## Rattus norvegicus Braf, non-specific serine/threonine protein kinase

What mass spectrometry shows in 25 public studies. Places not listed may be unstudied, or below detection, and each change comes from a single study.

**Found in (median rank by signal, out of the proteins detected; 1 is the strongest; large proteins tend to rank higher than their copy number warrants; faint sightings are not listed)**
* spermatids	#1400 of 4200 (1 study)
* hippocampus	#1700 of 5200 (6 studies, 1100 to 2600)
* nucleus accumbens	#1800 of 5900 (2 studies, 1600 to 2000)
* cultured neuronal cells	#1900 of 6300 (1 study)
* spermatocytes	#1600 of 4300 (1 study)
* INS-1E cells	#2000 of 6300 (2 studies, 1700 to 2400)
* PC12 cells	#1600 of 3700 (2 studies, 760 to 2400)
* medial amygdala	#1700 of 4500 (1 study)
* brain	#2100 of 6100 (2 studies, 1900 to 2300)
* frontal cortex	#2100 of 5800 (2 studies, 1700 to 2600)
* cerebellar white matter	#2300 of 4900 (1 study)
* Sertoli cells	#2300 of 4400 (1 study)
* cerebellum molecular layer	#2600 of 5100 (1 study)
* neocortex	#2100 of 3300 (1 study)
* medial prefrontal cortex	#2800 of 4500 (1 study)
* neurointermediate lobe of pituitary	#3900 of 7400 (2 studies, 3700 to 4200)
* INS-1 cells	#3300 of 5000 (1 study)
* testis	#3800 of 5600 (1 study)

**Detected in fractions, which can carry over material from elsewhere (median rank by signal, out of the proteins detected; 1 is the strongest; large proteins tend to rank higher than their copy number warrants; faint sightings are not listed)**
* INS-1E cells, cytoplasm	#1000 of 6800 (1 study)
* frontal cortex, synaptosomes	#1800 of 6700 (1 study)

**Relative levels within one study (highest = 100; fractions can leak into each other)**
* fractions of INS-1E cells: cytoplasm 100, whole 26, nucleus 3, membranes 2

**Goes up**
* membrane-enriched fraction of rat L6 myoblast cell line differentiated into myotubes; 7-day myotubes vs undifferentiated myoblasts: 1.5x (n=3)

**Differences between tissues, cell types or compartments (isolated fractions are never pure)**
* Rattus norvegicus INS-1E cells; cytoplasm vs total lysate: 2.9x higher (n=3)
* Rattus norvegicus INS-1E cells; membrane fraction vs total lysate: 14x lower (n=3)
* Rattus norvegicus INS-1E cells; nucleus vs total lysate: 7.8x lower (n=3)